TXN Thioredoxin, Gallus gallus

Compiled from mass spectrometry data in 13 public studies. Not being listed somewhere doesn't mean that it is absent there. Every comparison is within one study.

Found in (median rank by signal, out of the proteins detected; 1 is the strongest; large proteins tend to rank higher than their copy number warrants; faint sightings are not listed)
* liver [no. 120 of 5300 (1 study)]
* brain [no. 210 of 6300 (1 study)]
* embryonic fibroblasts [no. 200 of 2300 (1 study)]
* blood plasma [no. 130 of 660 (1 study)]
* DT40 cells [no. 360 of 5100 (2 studies, 220 to 500)]
* DF-1 cells (Gallus gallus with Infectious bursal disease virus) [no. 290 of 2900 (1 study)]
* egg tooth [no. 210 of 1400 (1 study)]
* DF-1 cells [no. 320 of 2800 (1 study)]
* bursa of Fabricius (Gallus gallus with Reticuloendotheliosis virus) [no. 490 of 5600 (1 study)]
* midbrain [no. 520 of 5800 (1 study)]
* breast muscle [no. 260 of 1300 (1 study)]
* upper beak epithelium [no. 360 of 1500 (1 study)]
* skeletal muscle [no. 640 of 1000 (1 study)]

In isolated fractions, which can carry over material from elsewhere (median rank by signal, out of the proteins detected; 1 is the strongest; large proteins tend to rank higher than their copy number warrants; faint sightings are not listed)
* pectoralis major muscle, sarcoplasmic reticulum [no. 400 of 1700 (1 study)]
* DT40 cells, chromatin [no. 770 of 5700 (1 study)]

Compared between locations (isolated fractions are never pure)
* egg tooth vs upper beak epithelium — Gallus gallus — 3.3x higher (n=3)